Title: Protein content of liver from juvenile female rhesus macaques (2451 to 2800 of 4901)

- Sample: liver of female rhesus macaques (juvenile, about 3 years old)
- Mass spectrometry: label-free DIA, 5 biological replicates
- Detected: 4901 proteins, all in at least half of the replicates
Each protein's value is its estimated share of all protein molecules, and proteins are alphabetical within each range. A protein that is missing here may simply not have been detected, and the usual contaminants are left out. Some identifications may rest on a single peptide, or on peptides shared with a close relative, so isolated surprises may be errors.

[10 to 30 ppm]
- A0A0H4LJN0 – Immunglobulin light chain variable region
- A0A0H4LJP2 – Immunglobulin light chain variable region
- A0A0H4LVA9 – Immunglobulin light chain variable region
- A0A1D5Q043
- A0A1D5Q0D8
- A0A1D5Q3I6
- A0A1D5Q4F9
- A0A1D5Q4K0
- A0A1D5Q4N9
- A0A1D5Q5D5
- A0A1D5Q5I4
- A0A1D5Q686
- A0A1D5Q7E8
- A0A1D5Q911
- A0A1D5QA12
- A0A1D5QAG0
- A0A1D5QDE4
- A0A1D5QDY1
- A0A1D5QDZ5
- A0A1D5QED4
- A0A1D5QF15 – T cell receptor alpha variable 12-3
- A0A1D5QF62
- A0A1D5QG31
- A0A1D5QGA7
- A0A1D5QIE6
- A0A1D5QIE9
- A0A1D5QIH7
- A0A1D5QKQ0
- A0A1D5QKY0
- A0A1D5QL47
- A0A1D5QQ67
- A0A1D5R1N5
- A0A1D5R2G8
- A0A1D5R394 – Large ribosomal subunit protein bL27m
- A0A1D5R3E6
- A0A1D5R479
- A0A1D5R6X7
- A0A1D5R7B1
- A0A1D5R7H0
- A0A1D5R7I1
- A0A1D5R8P4
- A0A1D5R940 – Ig-like domain-containing protein
- A0A1D5R9A7
- A0A1D5RAI3
- A0A1D5RB34
- A0A1D5RCT4
- A0A1D5RD66
- A0A1D5REJ5
- A0A1D5REK6
- A0A1D5RJM4
- A0A1D5RKM3
- A0A1D5RKW9
- ABCA6 – ATP binding cassette subfamily A member 6
- ABHD16A – Phosphatidylserine lipase ABHD16A
- ACACA – Acetyl-CoA carboxylase 1
- ACOT12 – Acetyl-coenzyme A thioesterase
- ACOT8 – Acyl-coenzyme A thioesterase 8
- ACTL6A – Actin-like protein 6A
- ACTR1B – Actin related protein 1B
- ANK1 – Ankyrin-1
- AP3B1 – AP-3 complex subunit beta
- AP3S1 – AP-3 complex subunit sigma-1
- APIP – Methylthioribulose-1-phosphate dehydratase
- APOOL – MICOS complex subunit
- AQP11 – Aquaporin
- ARFGAP3 – ADP-ribosylation factor GTPase-activating protein 3
- ARMCX3 – Armadillo repeat-containing X-linked protein 3
- ARPC1A – Actin-related protein 2/3 complex subunit
- ARRB1 – Beta-arrestin-1
- ASPSCR1 – Tether containing UBX domain for GLUT4
- ATP11C – Phospholipid-transporting ATPase
- ATP6V1E1 – ATPase H+ transporting V1 subunit E1
- BABAM2 – BRISC and BRCA1-A complex member 2
- BIN1 – Bridging integrator 1
- BLVRA – Biliverdin reductase A
- BRK1 – Protein BRICK1
- BTD – Biotinidase
- C1QC – Complement C1q C chain
- C2 – Complement C2
- C8B – Complement component C8 beta chain
- CASK – Peripheral plasma membrane protein CASK
- CASP4 – Caspase 4
- CBX3 – Chromobox 3
- CCDC47 – PAT complex subunit CCDC47
- CD14 – Monocyte differentiation antigen CD14
- CD82 – Tetraspanin
- CDH2 – Cadherin-2
- CFHR2 – Complement factor H related 5
- CHCHD6 – Coiled-coil-helix-coiled-coil-helix domain containing 6
- CHID1 – Chitinase domain-containing protein 1
- CHMP1B – Charged multivesicular body protein 1b
- CHMP4A – Transmembrane 9 superfamily member
- CIAO1 – Probable cytosolic iron-sulfur protein assembly protein CIAO1
- CNN3 – Calponin
- COPZ2 – Coatomer subunit zeta
- COQ3 – Ubiquinone biosynthesis O-methyltransferase, mitochondrial
- CPSF6 – Cleavage and polyadenylation specificity factor subunit 6
- CPSF7 – Cleavage and polyadenylation specificity factor subunit 7
- CSDE1 – Cold shock domain-containing protein E1
- CST3 – Cystatin-C
- CTSC – Dipeptidyl peptidase 1
- CUL1 – Cullin 1
- CUL7 – Large ribosomal subunit protein uL2m
- CXADR – CXADR Ig-like cell adhesion molecule
- CYP17A1 – Steroid 17-alpha-hydroxylase/17,20 lyase
- CYP1D1 – Cytochrome P450 1A
- DARS2 – Aspartate--tRNA ligase, mitochondrial
- DCAF8 – Peroxisomal biogenesis factor 19
- DCTN1 – Dynactin subunit 1
- DENR – Density-regulated protein
- DGKA – Diacylglycerol kinase
- DHRS11 – Dehydrogenase/reductase SDR family member 11
- DHRS3 – Short-chain dehydrogenase/reductase 3
- DHX29 – ATP-dependent RNA helicase DHX29
- DHX36 – ATP-dependent DNA/RNA helicase DHX36
- DMAC2L – ATP synthase subunit s, mitochondrial
- DNAJB1 – DnaJ heat shock protein family (Hsp40) member B1
- ECM1 – Extracellular matrix protein 1
- EGK_00179 – V-SNARE coiled-coil homology domain-containing protein
- EGK_00223 – Mannan-binding lectin serine protease 2
- EGK_00225 – Serine/threonine-protein kinase mTOR
- EGK_00378 – Serine/arginine-rich splicing factor 10
- EGK_00472 – Protein 4.1
- EGK_00497 – Importin subunit alpha
- EGK_00820 – Metalloendopeptidase OMA1, mitochondrial
- EGK_01643 – Bifunctional glutamate/proline--tRNA ligase
- EGK_01871 – N-acetylneuraminate lyase
- EGK_05097 – Vitellogenin domain-containing protein
- EGK_05273 – Echinoderm microtubule-associated protein-like 4
- EGK_05476 – Lipid droplet-regulating VLDL assembly factor AUP1
- EGK_05544 – Threonine synthase-like 2
- EGK_05989 – Dr1-associated corepressor
- EGK_06328 – Tetraspanin
- EGK_06964 – Probable ATP-dependent RNA helicase DDX6
- EGK_09586 – Laminin subunit alpha-3
- EGK_09713 – Asparagine--tRNA ligase, cytoplasmic
- EGK_09938 – Endophilin-A2
- EGK_10584 – Small ribosomal subunit protein uS12m
- EGK_11058 – NADP-retinol dehydrogenase
- EGK_11079 – Isochorismatase-like domain-containing protein
- EGK_12965 – AP-1 complex subunit gamma
- EGK_14674 – Small ribosomal subunit protein mS40
- EGK_14957 – Adenosine 3'-phospho 5'-phosphosulfate transporter 1
- EGK_16447 – Complement component C7
- EGK_16573 – Transportin-1
- EGK_17531 – Disintegrin and metalloproteinase domain-containing protein 10
- EGK_18009 – Protein arginine N-methyltransferase 5
- EGK_18077 – Peptidase S1 domain-containing protein
- EGK_18952 – V-type proton ATPase subunit H
- EGK_19944 – Phosphoglycerate mutase
- EGK_19959 – Lysyl oxidase homolog 4
- EGK_20229 – Arylsulfatase D
- EGK_21164 – Ig-like domain-containing protein
- EHBP1 – EH domain binding protein 1
- EIF2B1 – Translation initiation factor eIF2B subunit alpha
- EIF2B2 – Translation initiation factor eIF2B subunit beta
- EML3 – Echinoderm microtubule-associated protein-like 3
- EPN1 – Epsin 1
- ERAP1 – Aminopeptidase
- ERI3 – ERI1 exoribonuclease 3
- ETNPPL – Ethanolamine-phosphate phospho-lyase
- EWSR1 – RNA-binding protein EWS
- F12 – Coagulation factor XII
- F6SI61
- F6TZC2
- F6UMF9
- F6VB85
- F6W8L6
- F6WI08
- F6XD71
- F6XVV5
- F6ZWZ7
- F7A7F7
- F7EEB8
- F7FQV9
- F7H0J5
- F7H4L7
- F7H943
- F7HI62 – Microtubule-associated proteins 1A/1B light chain 3B
- F7HJF7
- FCGR3A – Low affinity immunoglobulin gamma Fc region receptor III-A
- FDFT1 – Squalene synthase
- FHL2 – Four and a half LIM domains 2
- FLII – Protein flightless-1 homolog
- FLOT2 – Flotillin
- FNDC3A – Fibronectin type-III domain-containing protein 3A
- FOXK1 – Forkhead box protein K1
- FTCDNL1 – Formiminotransferase cyclodeaminase N-terminal like
- G6PC1 – Glucose-6-phosphatase catalytic subunit 1
- G6PD – Glucose-6-phosphate 1-dehydrogenase
- G7MIC8
- G7MVQ3
- G7NGU1
- GAR1 – H/ACA ribonucleoprotein complex subunit
- GK5 – Glycerol kinase 5
- GLB1 – Beta-galactosidase
- GLG1 – Golgi apparatus protein 1
- GM2A – Ganglioside GM2 activator
- GNB4 – G protein subunit beta 4
- GNG10 – Guanine nucleotide-binding protein subunit gamma
- GOLIM4 – Golgi integral membrane protein 4
- GSDMD – Gasdermin D
- GUCY1A1 – Guanylate cyclase soluble subunit alpha-1
- H9Z3K0
- HDAC6 – Protein deacetylase HDAC6
- HEBP2 – Heme-binding protein 2
- HERPUD1 – Homocysteine inducible ER protein with ubiquitin like domain 1
- HSPG2 – Basement membrane-specific heparan sulfate proteoglycan core protein
- HSPH1 – Heat shock protein 105 kDa
- IPO7 – Importin 7
- ITSN1 – Intersectin-1
- KANK3 – KN motif and ankyrin repeat domains 3
- LARS – Leucine--tRNA ligase, cytoplasmic
- LIN7A – Protein lin-7 homolog
- LMAN2L – Lectin, mannose binding 2 like
- LMOD1 – Leiomodin-1
- LNPK – Endoplasmic reticulum junction formation protein lunapark
- LOC100428304 – AIG1-type G domain-containing protein
- LOC717842 – Protein misato homolog 1
- LOC720345 – Gamma-glutamyltransferase 5
- LOC720399 – 3-keto-steroid reductase/17-beta-hydroxysteroid dehydrogenase 7
- LRRFIP2 – Leucine-rich repeat flightless-interacting protein 2
- LYZF1 – Lysozyme C
- Mamu-DRB – MHC class II antigen
- MAN1A1 – alpha-1,2-Mannosidase
- MAP2K3 – mitogen-activated protein kinase kinase
- MAP3K20 – Mitogen-activated protein kinase kinase kinase 20
- MCAT – Malonyl-CoA-acyl carrier protein transacylase, mitochondrial
- MECP2 – Methyl-CpG-binding protein 2
- MIA2 – Melanoma inhibitory activity protein 2
- MRPL14 – Large ribosomal subunit protein uL14m
- MRPL17 – Large ribosomal subunit protein bL17m
- MRPL23 – Large ribosomal subunit protein uL23m
- MRPL28 – Large ribosomal subunit protein bL28m
- MRPL50 – Large ribosomal subunit protein mL50
- MRPS26 – Small ribosomal subunit protein mS26
- MRPS28 – Mitochondrial ribosomal protein S28
- MSRB2 – Peptide-methionine (R)-S-oxide reductase
- MTCH1 – Mitochondrial carrier homolog 1
- MTCP1NB – Cx9C motif-containing protein 4
- MTX2 – Metaxin-2
- MYO6 – Unconventional myosin-VI
- NAA15 – N-alpha-acetyltransferase 15, NatA auxiliary subunit
- NAPG – Gamma-soluble NSF attachment protein
- NDRG1 – N-myc downstream regulated 1
- NFIX – Nuclear factor 1
- NFS1 – cysteine desulfurase
- NOLC1 – Nucleolar and coiled-body phosphoprotein 1
- NOSTRIN – Nitric oxide synthase trafficking
- NTPCR – Cancer-related nucleoside-triphosphatase
- NUDT21 – Cleavage and polyadenylation specificity factor subunit 5
- NUP93 – Nuclear pore complex protein Nup93
- OCIAD2 – OCIA domain containing 2
- OPA3 – Optic atrophy 3 protein isoform b
- OVGP1 – Methylosome protein WDR77
- OXNAD1 – Oxidoreductase NAD-binding domain-containing protein 1
- OXSR1 – Serine/threonine-protein kinase OSR1
- PABPC5 – Polyadenylate-binding protein 5
- PAK2 – non-specific serine/threonine protein kinase
- PALM – Paralemmin-1
- PAQR9 – Progestin and adipoQ receptor family member 9
- PARS2 – Probable proline--tRNA ligase, mitochondrial
- PBDC1 – Polysaccharide biosynthesis domain containing 1
- PDCD10 – Programmed cell death 10
- PEX5 – Peroxisomal targeting signal 1 receptor
- PFAS – Phosphoribosylformylglycinamidine synthase
- PGGT1B – Geranylgeranyl transferase type-1 subunit beta
- PLEKHF2 – Pleckstrin homology domain-containing family F member 2
- PNPT1 – Polyribonucleotide nucleotidyltransferase 1, mitochondrial
- POLR2L – DNA-directed RNA polymerases I, II, and III subunit RPABC5
- PPFIBP1 – PPFIA binding protein 1
- PPOX – Protoporphyrinogen oxidase
- PPP1R1A – Protein phosphatase 1 regulatory subunit 1A
- PPP6R3 – Protein phosphatase 6 regulatory subunit 3
- PRKAG1 – 5'-AMP-activated protein kinase subunit gamma-1
- PRODH – Proline dehydrogenase
- PRPF19 – Pre-mRNA-processing factor 19
- PRPF8 – Pre-mRNA-processing-splicing factor 8
- PTGFRN – Prostaglandin F2 receptor negative regulator
- PTGIS – Prostacyclin synthase
- PTK2 – Focal adhesion kinase 1
- PTRHD1 – peptidyl-tRNA hydrolase
- PURB – Purine rich element binding protein B
- RAB10 – small monomeric GTPase
- RAB3D – Ras-related protein Rab-3
- RAB4A – Ras-related protein Rab-4
- RAB8A – small monomeric GTPase
- RAB9A – small monomeric GTPase
- RANBP2 – E3 SUMO-protein ligase RanBP2
- RANBP3 – Ran-binding protein 3
- RBM39 – RNA binding motif protein 39
- RHEB – GTP-binding protein Rheb
- RNLS – Renalase, FAD dependent amine oxidase
- RPA2 – Replication protein A 32 kDa subunit
- RRAS – RAS related
- S100A10 – Protein S100-A10
- S100A4 – Protein S100
- SAP18 – Histone deacetylase complex subunit SAP18
- SELENOF – Selenoprotein F
- SEPTIN10 – Septin 10
- SGTA – Small glutamine-rich tetratricopeptide repeat-containing protein alpha
- SKP1 – Serine/threonine-protein phosphatase
- SLC22A2 – Solute carrier family 22 member 2
- SLC39A11 – Zinc transporter ZIP11
- SLC43A1 – Solute carrier family 43 member 1
- SNAP23 – Synaptosomal-associated protein
- SNRPE – Small nuclear ribonucleoprotein E
- SNX27 – Sorting nexin-27
- SOAT2 – O-acyltransferase
- SON – SON DNA and RNA binding protein
- SPAG9 – C-Jun-amino-terminal kinase-interacting protein 4
- SRRM1 – Serine and arginine repetitive matrix 1
- SRSF11 – Serine and arginine rich splicing factor 11
- SSRP1 – FACT complex subunit SSRP1
- STAB2 – Stabilin-2
- STUB1 – E3 ubiquitin-protein ligase CHIP
- STX4 – Syntaxin-4
- SUPT16H – FACT complex subunit
- TAPT1 – Transmembrane anterior posterior transformation 1
- TGIF2 – RAB5-interacting protein isoform a
- THNSL1 – Threonine synthase-like 1
- THY1 – Thy-1 membrane glycoprotein
- TIAL1 – TIA1 cytotoxic granule associated RNA binding protein like 1
- TIMM22 – Mitochondrial import inner membrane translocase subunit TIM22
- TIMM44 – Mitochondrial import inner membrane translocase subunit TIM44
- TM9SF4 – Transmembrane 9 superfamily member
- TMBIM1 – Transmembrane BAX inhibitor motif containing 1
- TMEM126B – Transmembrane protein 126B
- TMEM160 – Transmembrane protein 160
- TMLHE – Trimethyllysine dioxygenase, mitochondrial
- TMOD1 – Tropomodulin 1
- TMX2 – Thioredoxin-related transmembrane protein 2
- TPD52 – Tumor protein D52
- TRAPPC6B – Trafficking protein particle complex subunit 6B
- TRNT1 – CCA tRNA nucleotidyltransferase 1, mitochondrial
- TSPAN9 – Tetraspanin-9
- TTC1 – Tetratricopeptide repeat protein 1
- TTC38 – Tetratricopeptide repeat protein 38
- TTLL12 – Tubulin--tyrosine ligase-like protein 12
- TTPAL – Alpha-tocopherol transfer protein-like
- UAP1 – UDP-N-acetylhexosamine pyrophosphorylase
- UMPS – Uridine 5'-monophosphate synthase
- UPF2 – UPF2 regulator of nonsense mediated mRNA decay
- USP15 – Ubiquitin carboxyl-terminal hydrolase
- VPS16 – Vacuolar protein sorting-associated protein 16 homolog
- WDFY1 – WD repeat and FYVE domain-containing protein 1
- XRN2 – 5'-3' exoribonuclease
- ZDHHC5 – Palmitoyltransferase
- ZNF514 – Small ribosomal subunit protein uS5m
- ZNF544 – Zinc finger protein 544